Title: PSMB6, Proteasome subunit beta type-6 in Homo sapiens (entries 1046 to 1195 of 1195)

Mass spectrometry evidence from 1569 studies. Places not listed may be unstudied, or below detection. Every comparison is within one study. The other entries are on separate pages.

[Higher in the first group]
  3D bioreactor vs 2D plate culture, exomeres — conditioned medium of human DiFi colorectal cancer cells — 2.1x (n=3)
  heat shock vs control — crude chromatin fraction of human HEK293 cells — 5.4x (n=3)
  heat shock followed by recovery vs control — crude chromatin fraction of human HEK293 cells — 4.8x (n=3)
  Httex1 72Q vs Httex1 16Q — urea-soluble insoluble fraction of human HEK293 cells transfected with huntingtin exon 1 constructs — 7.6x (n=3)
  14 days on 3D PDMS scaffolds vs day 0 — CD34-positive hematopoietic stem cells from mobilized peripheral blood of healthy donors, expanded in vitro — 1.6x (n=4)
  HNF4A DNA-binding domain deletion vs wild type, at day 9 — hepatic progenitor cells (day 9 of differentiation) derived from human embryonic stem cells — 1.5x (n=4)
  HNF4A DNA-binding domain deletion vs wild type, at day 16 — immature hepatocytes (day 16 of differentiation) derived from human embryonic stem cells — 1.6x (n=4)
  Zika virus infection vs mock, in empty-vector control cells — human Huh7.5 hepatoma cells transduced with lentivirus — 2.2x (n=4)
  dengue virus 2 infection vs mock, in empty-vector control cells — human Huh7.5 hepatoma cells transduced with lentivirus — 1.8x (n=5)
  hydrogen peroxide (2 h, lysed 24 h later) vs untreated — proliferative early-passage human IMR90 lung fibroblasts — 1.5x (n=3)
  ATP6V1E1 knockdown vs non-targeting control — lysosomes isolated by Lyso-IP from human K562 CRISPRi cells (total lysosomal extract) — 1.5x (n=3)
  NASH vs healthy liver — liver biopsies from adults — 3.7x (n=4)
  free fatty acids vs normal medium — 3D primary human hepatocyte liver spheroids — 1.8x (n=6)
  stimulation (anti-CD3/CD28, IL-12, IL-18, 18 h) vs IL-2 only — IL-2 expanded human MAIT cells isolated from blood and cultured — 1.7x (n=4)
  palbociclib (7 days) vs DMSO — serum-free culture medium of human MDA-MB-231 breast cancer cells — 1.3x (n=3)
  CPYPP (10 µM, 24 h) vs untreated — human MDA-MB-435 cells — 1.7x (n=2)
  formalin-fixed paraffin-embedded vs fresh frozen preservation — WHO grade I meningioma tumour tissue from patients — 3.4x (n=8)
  100 nM crenolanib vs DMSO control — extracellular vesicles secreted by human MOLM-14 acute myeloid leukemia cells — 1.4x (n=3)
  10 nM crenolanib plus 50 nM HPI-1 vs DMSO control — extracellular vesicles secreted by human MOLM-14 acute myeloid leukemia cells — 1.3x (n=3)
  day 10 vs day 1 of differentiation, with IGF1 — primary human myotubes differentiated in culture from skeletal muscle myoblasts in serum-free medium — 1.7x (n=4)
  heterozygous USP7 knockout vs wild type, undifferentiated — human SH-SY5Y neuroblastoma cells — 1.5x (n=3)
  differentiated vs undifferentiated, wild type — human SH-SY5Y neuroblastoma cells — 2.7x (n=3)
  abrocitinib 4 weeks vs before treatment, lesional skin — skin tape strips from adults with moderate-to-severe atopic dermatitis, abrocitinib arm — 2.3x (n=11)
  chronic vs acute stimulation at day 6 — in vitro stimulated primary human T cells — 1.8x (n=3)
  chronic vs acute stimulation at day 8 — in vitro stimulated primary human T cells — 2.3x (n=3)
  olaparib vs DMSO, both ARH3 knockout with 90 min H2O2 — chromatin fraction of human U2OS ARH3 knockout cells — 1.7x (n=4)
  H2O2 (20 min) vs untreated — chromatin fraction of human U2OS cells — 1.5x (n=4)
  H2O2 (60 min) vs untreated — chromatin fraction of human U2OS cells — 1.6x (n=4)

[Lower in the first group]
  thalidomide-degrader-resistant vs parental — human A1847 ovarian cancer cells — 1.7x (n=4)
  IFN-beta deltaS13 10x vs mock — human A549 lung epithelial cells carrying an ISG15-promoter Renilla reporter (AIR cells) — 1.7x (n=3)
  Crohn's disease affected area vs control — ascending colon biopsies from pediatric patients — 2.7x (n=32)
  ulcerative colitis affected area vs control — ascending colon biopsies from pediatric patients — 1.8x (n=30)
  4 months after COVID-19 vs acute phase — serum from human adults depleted of abundant proteins — 2x (n=16)
  adipogenic differentiation (14 days) vs undifferentiated — human bone marrow-derived mesenchymal stromal cells expanded in culture — 2x (n=5)
  bone marrow (immature) reticulocytes vs circulating reticulocytes — human bone marrow reticulocytes vs human circulating reticulocytes isolated from peripheral blood — 4.8x (n=4)
  ancestral SARS-CoV-2 (7 days) vs UV-inactivated ancestral virus — human Calu-3 lung adenocarcinoma cells — 1.4x (n=3)
  inflamed Crohn's disease vs non-IBD control — colon mucosa from surgical resections of humans — 2.5x (n=8)
  interferon gamma (600 ng/ml, 48 h) vs DMSO vehicle control — colorectal cancer patient-derived organoid cells expanded in culture — 2.5x (n=3)
  wild-type anastellin (30 µM, 24 h) vs untreated — conditioned basal media from primary human coronary artery smooth muscle cells — 1.9x (n=3)
  cortical organoids (BrainPhys medium) vs undifferentiated iPSCs — 10-week cortical organoids differentiated from human induced pluripotent stem cells vs human induced pluripotent stem cells (UCLiOO017-A-1 line) — 2.9x (n=3)
  STM METTL3 inhibitor vs DMSO — secreted proteins in conditioned medium of cultured human cells — 1.9x (n=4)
  Barrett's esophagus vs normal esophagus — esophageal biopsies from humans — 1.6x (n=5)
  PFN1 overexpression vs empty vector — human NCI-H1299 lung adenocarcinoma cells — 2.5x (n=3)
  filaggrin shRNA knockdown vs scrambled shRNA control — human HaCaT keratinocyte cells transduced with lentiviral shRNA — 1.7x (n=4)
  USP18 knockout vs wild type, both treated with IFN — human HAP1 cells — 1.8x (n=3)
  IFNα2a vs untreated, in USP18 knockout — human HAP1 cells — 2.1x (n=3)
  cPDS vs untreated — human HEK293T cells — 1.9x (n=5)
  day 11 vs day 7 of culture — human hematopoietic stem cells cultured ex vivo — 2.4x (n=4)
  day 12 of hepatogenic differentiation vs day 0 undifferentiated — human induced pluripotent stem cells undergoing hepatogenic differentiation — 1.6x (n=4)
  day 12 of HC3X differentiation vs day 0 undifferentiated — human induced pluripotent stem cells undergoing hepatogenic differentiation — 1.8x (n=4)
  day 20 of HC3X differentiation vs day 0 undifferentiated — human induced pluripotent stem cells undergoing hepatogenic differentiation — 1.5x (n=4)
  narciclasine (24 h) vs DMSO — human HMC3 microglial cells — 1.6x (n=3)
  Crohn's disease vs healthy control — intestinal biopsies (ileum or colon) from newly diagnosed, treatment-naive patients and healthy controls — 1.6x (n=67)
  TNFα and IL-1β stimulation (14 days) vs unstimulated — small extracellular vesicles from the supernatant of human iPSC-derived astrocytes — 2x (n=5)
  passage 0 vs day 17 of differentiation — human induced pluripotent stem cells differentiated into keratinocytes in culture — 1.8x (n=5)
  day 7 of neuronal differentiation vs undifferentiated iPSCs — human KOLF2.1J iPSCs differentiated into neurons in culture — 3.4x (n=5)
  day 10 of neuronal differentiation vs undifferentiated iPSCs — human KOLF2.1J iPSCs differentiated into neurons in culture — 2.2x (n=5)
  day 14 of neuronal differentiation vs undifferentiated iPSCs — human KOLF2.1J iPSCs differentiated into neurons in culture — 2x (n=5)
  day 21 of neuronal differentiation vs undifferentiated iPSCs — human KOLF2.1J iPSCs differentiated into neurons in culture — 2x (n=5)
  day 28 of neuronal differentiation vs undifferentiated iPSCs — human KOLF2.1J iPSCs differentiated into neurons in culture — 1.9x (n=5)
  day 5 vs day 3 of doxycycline-induced NGN3 differentiation — human NGN3-inducible iPSC-derived neurons (NGN3m line) differentiated in culture — 1.7x (n=3)
  day 9 of differentiation vs day 0 iPSCs — human Ff-I01 iPSCs differentiated into hepatocyte-like cells in 2D culture — 1.3x (n=3)
  day 11 of differentiation vs day 0 iPSCs — human Ff-I01 iPSCs differentiated into hepatocyte-like cells in 2D culture — 1.5x (n=3)
  day 13 of differentiation vs day 0 iPSCs — human Ff-I01 iPSCs differentiated into hepatocyte-like cells in 2D culture — 1.9x (n=3)
  day 17 of differentiation vs day 0 iPSCs — human Ff-I01 iPSCs differentiated into hepatocyte-like cells in 2D culture — 2.4x (n=2)
  day 21 of differentiation vs day 0 iPSCs — human Ff-I01 iPSCs differentiated into hepatocyte-like cells in 2D culture — 1.6x (n=3)
  CTL019 CAR-T cells (3 days) vs no CAR-T cells, non-targeting control — human JeKo-1 mantle cell lymphoma cells with CRISPR activation — 1.7x (n=3)
  100 nM CG-428 (2 h) vs DMSO — human KM-12 colorectal cancer cells — 1.7x (n=3)
  hepatocellular carcinoma tumor vs adjacent non-tumor tissue — liver tissue from patients with hepatocellular carcinoma — 2.6x (n=124)
  lymphocyte-rich hepatocellular carcinoma vs adjacent normal tissue — formalin-fixed paraffin-embedded liver tissue from patients with hepatocellular carcinoma — 2x (n=13)
  fixed for 24 h (1) vs fresh — single human MDA cells — 1.5x (n=19)
  day 120 vs day 40 in hSYN1::dTomato+ neurons — hSYN1::dTomato-positive cells FACS-sorted from telencephalic organoids grown from human H9 dual reporter stem cells — 1.4x (n=3)
  100 nM carfilzomib (4 h) vs DMSO — human OPM2 multiple myeloma cells — 1.3x (n=3)
  pancreatic ductal adenocarcinoma vs normal — formalin-fixed paraffin-embedded pancreas tissue from people — 2.2x (n=9)
  500 nM brequinar (7 days) vs DMSO — human PaTu-8902 pancreatic cancer cells — 1.3x (n=3)
  blood frozen at -80 °C for 21 days vs fresh, extruded vesicles — erythrocyte membrane vesicles extruded from ghosts of human donor erythrocytes — 12x (n=3)
  day 3 vs day 0 of neuronal induction, 2D culture — human ReNcell neural stem cells differentiated into neurons — 1.4x (n=2)
  day 8 vs day 0 of neuronal induction, 2D culture — human ReNcell neural stem cells differentiated into neurons — 1.6x (n=2)
  day 18 vs day 0 of neuronal induction, 2D culture — human ReNcell neural stem cells differentiated into neurons — 1.6x (n=2)
  day 8 vs day 0 of neuronal induction, 3D culture — human ReNcell neural stem cells differentiated into neurons — 1.4x (n=2)
  day 18 vs day 0 of neuronal induction, 3D culture — human ReNcell neural stem cells differentiated into neurons — 1.6x (n=2)
  12 h after enzymatic dissociation vs undissociated monolayer — human induced pluripotent stem cell-derived retinal pigment epithelium monolayers — 1.4x (n=3)
  IFN-γ (24 h) vs untreated control at 24 h — human U-2 OS osteosarcoma cells — 4x (n=3)

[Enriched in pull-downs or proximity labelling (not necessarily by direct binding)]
  anti-PPP4R3B vs IgG, control shRNA — immunoprecipitates from human 59M ovarian cancer cells — 5.3x (n=3)
  RUNX1 Leu276 peptide pull-down vs beads only — synthetic peptide pull-downs from human A375 melanoma cell lysate — 2.3x (n=3)
  ILS-1 probe with UV crosslinking vs DMSO — avidin pull-downs of the soluble fraction from human A549 cells — 2.1x (n=6)
  extracellular vesicles vs conditioned medium — extracellular vesicles from primary human adipose-derived stem/stromal cells cultured in serum-free medium vs conditioned medium of primary human adipose-derived stem/stromal cells cultured in serum-free medium — quantified only in ASC vesicles (n=3)
  nanoparticle set B enrichment vs no nanoparticles — human cerebrospinal fluid peptides in the flow-through of mixed-mode anion exchange glycopeptide enrichment — 3.7x (n=2)
  TXNDC15-GFP pull-down vs control IP — GFP pull-downs from human cultured epithelial cells — quantified only in TXNDC15-GFP IP (n=2)
  anti-FLAG (FLAG-TCF7L1) pull-down vs IgG control — chromatin immunoprecipitates from doxycycline-induced human H9-TCF7L1 embryonic stem cells — 12x (n=3)
  GSE1-V5 pull-down vs untagged control pull-down, both etoposide-treated — anti-V5 pull-downs from human HAP1 cells — 3.3x (n=3)
  PSMB4-tagged pull-down vs untagged wild-type control, not crosslinked — streptavidin pull-downs from human HCT116 cells — 1300x (n=3)
  RPN11-tag pull-down vs untagged wild-type control, both crosslinked — streptavidin pull-downs from human HCT116 cells — 140x (n=2)
  RPN11-biotin pull-down vs untagged wild-type control, not crosslinked — streptavidin pull-downs from human HCT116 cells — 810x (n=2)
  RPN1-biotin pull-down vs untagged wild-type control, not cross-linked — streptavidin pull-downs from human HCT116 cells — 1200x (n=2)
  biotin-tagged PSMB4 pull-down vs untagged wild-type control, both crosslinked — streptavidin pull-downs from in situ SDA-photo-crosslinked human HCT116 cells — 520x (n=3)
  PSMA4-miniTurbo pull-down vs miniTurbo-only control pull-down, both untreated — streptavidin pull-downs of biotinylated proteins from human HEK293 (Flp-In T-REx) cells expressing PSMA4-miniTurbo vs streptavidin pull-downs of biotinylated proteins from human HEK293 (Flp-In T-REx) cells expressing miniTurbo alone — 21x (n=4)
  10 µM P4:30 probe vs DMSO without probe — streptavidin pull-downs of probe-labeled proteins from HEK293 cell lysate — 2.2x (n=4, technical repeats)
  mature ISG15 bait vs eDHFR bait, both with interferon-α for 24 h — anti-FLAG Virotrap particle pull-downs from human HEK293T cells — 5.1x (n=4)
  non-conjugatable ISG15 bait vs eDHFR bait, both with interferon-α for 24 h — anti-FLAG Virotrap particle pull-downs from human HEK293T cells — 5x (n=4)
  ISG15 precursor bait vs eDHFR bait, both with interferon-α for 24 h — anti-FLAG Virotrap particle pull-downs from human HEK293T cells — 4.1x (n=4)
  ubiquitin pull-down vs empty beads — Strep-Tactin pull-downs from human HEK293T cell lysate — 15x (n=3)
  Strep-tagged ubiquitin pull-down vs empty beads — Strep-Tactin pull-downs from human HEK293T whole cell extract — 14x (n=3)
  TMEM192-3xHA vs TMEM192-2xFLAG IP, in parental cells — lysosome immunoprecipitations from human 293T cells expressing tagged TMEM192 — quantified only in PAR HA LysoIP (n=4)
  PSMA4-BirA* pull-down vs BirA* alone — streptavidin pull-downs from human HEK293T (Flp-In T-REx 293) cells with tetracycline-induced expression of the biotin ligase BirA*, grown with biotin — 160x (n=4)
  PSMC2-BirA* pull-down vs BirA* alone — streptavidin pull-downs from human HEK293T (Flp-In T-REx 293) cells with tetracycline-induced expression of the biotin ligase BirA*, grown with biotin — 8.8x (n=4)
  ZFAND1 full-length pull-down vs eDHFR control — Virotrap particle anti-FLAG pull-downs from human HEK293T cells — quantified only in ZFAND1 full-length (n=3)
  ZFAND1 N-terminal proteoform pull-down vs eDHFR control — Virotrap particle anti-FLAG pull-downs from human HEK293T cells — quantified only in ZFAND1 proteoform (n=3)
  GPER1-APEX2 proximity labelling vs APEX2-NES control — streptavidin pull-downs of biotinylated proteins from human HEK293T cells transiently expressing APEX2 fusion proteins — 2.9x (n=3)
  FLAG-TRAF7 WD40 pull-down vs empty FLAG vector, with Tri1 1-128-Strep co-expressed — anti-FLAG pull-downs from human HEK293T cells co-expressing Tri1 residues 1-128-Strep — 7.7x (n=3)
  FLAG-STREP-Elongin-C/MYC-Elongin-B pull-down vs FLAG-STREP empty vector pull-down — anti-FLAG/STREP affinity purifications from human HEK293T cells — 3.5x (n=3)
  BBS6-GFP pull-down vs GFP alone — anti-GFP pull-downs from human HEK293T cells transfected with GFP constructs — quantified only in BBS6 bait (n=4)
  HBc-HA pull-down vs empty vector control pull-down — anti-HA pull-downs from human HepG2-NTCP cells transfected with empty vector or HA-tagged hepatitis B virus core protein — 8.3x (n=3)
  TLR7 probe vs IgG control — streptavidin pull-downs of cell-surface proximity-labelled human MEL562 melanoma cells — 8.8x (n=3)
  surface-biotinylated capture vs control capture, hypoxia — streptavidin pull-downs from patient-derived glioblastoma culture U3017MG — 5.9x (n=3)
  probe PP-2 vs parent compound without probe — biotin-neutravidin enrichments of photo-crosslinked, clicked proteins from human SJSA-1 osteosarcoma cells — 2x (n=4)
  surface-biotinylated capture vs control capture, hypoxia — streptavidin pull-downs from human U87MG glioma cells — 5.3x (n=3)
  Myc-PKC alpha wild-type pull-down vs empty vector pull-down — anti-Myc pull-downs from human U87MG glioblastoma cells transfected with Myc-tagged PKC alpha constructs — quantified only in PKCa WT (n=3)

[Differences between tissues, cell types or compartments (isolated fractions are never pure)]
  late vs early endosomes, infected without amphotericin B — Homo sapiens A549 cells — 2.2x higher (n=3)
  primary adipocytes vs stromal vascular fraction — Homo sapiens — 2.2x higher (n=7)
  amniotic mesenchymal stem cell medium vs amniotic epithelial cell medium — Homo sapiens culture medium — quantified only in hAEC medium (n=3)
  isolated cerebral vessels vs bulk cortical tissue — cortical brain tissue of healthy adult humans — 2.8x lower (n=4)
  nucleus vs cytoplasm in mock-infected cells — Homo sapiens cultured cells — 4.9x lower (n=4)
  exomeres vs extracellular vesicle pellet, 2D culture — conditioned medium of human DiFi colorectal cancer cells — 3x higher (n=3)
  supermeres vs extracellular vesicle pellet, 2D culture — conditioned medium of human DiFi colorectal cancer cells — 4.3x lower (n=3)
  exomeres vs extracellular vesicle pellet, 3D culture — conditioned medium of human DiFi colorectal cancer cells — 4.1x higher (n=3)
  heavy EVs vs small EVs — conditioned medium of human DiFi colorectal cancer cells grown in a 3D hollow-fiber bioreactor — 11x higher (n=4)
  fibroblastic foci vs IPF alveoli — laser-capture microdissected formalin-fixed lung tissue from humans — 2.9x lower (n=12)
  nuclear vs cytoplasmic fraction, mock-infected — Homo sapiens foreskin fibroblasts — 1.7x higher (n=3)
  HBMEC/ciB vs hCMEC/D3 plasma membrane — Homo sapiens plasma membrane — 1.8x higher (n=3)
  nuclear fraction vs cytoplasmic fraction — Homo sapiens HEK293F cells — 1.8x lower (n=4)
  microsomes vs cell lysate — human HEK293T cells expressing cleavable epitope-tagged REEP5 — 1.5x higher (n=3)
  microsomes vs cell lysate — human HEK293T cells expressing cleavable epitope-tagged SEC61b — 1.7x higher (n=3)
  HT-29 cells vs iPSCs — Homo sapiens — 1.3x lower (n=3)
  MoVes vs small EVs — extracellular vesicles from human MDA-MB-231 breast cancer cells — 2x higher (n=3)
  extracellular vesicle fraction vs soluble factor fraction — serum-free conditioned medium of human MRC5 lung fibroblasts — 4.8x lower (n=5)
  nucleus vs whole cell input — human neural stem cells — 4.1x lower (n=4)
  nucleus vs cytosol — human neural stem cells — 4.9x lower (n=4)
  hSYN1::dTomato+ neurons vs SOX2::EGFP+ progenitors at day 40 — Homo sapiens — 1.8x higher (n=3)
  PC3 vs 22RV1 cells, both vehicle controls in full medium — Homo sapiens — 2.8x higher (n=2)
  small extracellular vesicles vs cell lysate — human SW480 colorectal cancer cells — 3.4x lower (n=3)
  large extracellular vesicles vs cell lysate — human SW480 colorectal cancer cells — 3.1x lower (n=3)
  small membrane-bound remnants vs cell lysate — human SW480 colorectal cancer cells — 2.3x lower (n=3)
  small extracellular vesicles vs cell lysate — human SW620 colorectal cancer cells — 5.9x lower (n=3)
  large extracellular vesicles vs cell lysate — human SW620 colorectal cancer cells — 3.6x lower (n=3)
  small membrane-bound remnants vs cell lysate — human SW620 colorectal cancer cells — 2.2x lower (n=3)
  fibroblast-like synoviocytes vs mesenchymal stromal cells — Homo sapiens — 1.6x lower (n=5)
  type 2 vs type 1 fibres, before training — Homo sapiens — 2.1x lower (n=4)
  visceral vs subcutaneous adipose tissue — Homo sapiens — 1.5x lower (n=32)
  whole adipose tissue vs stromal vascular fraction — Homo sapiens — 1.9x higher (n=7)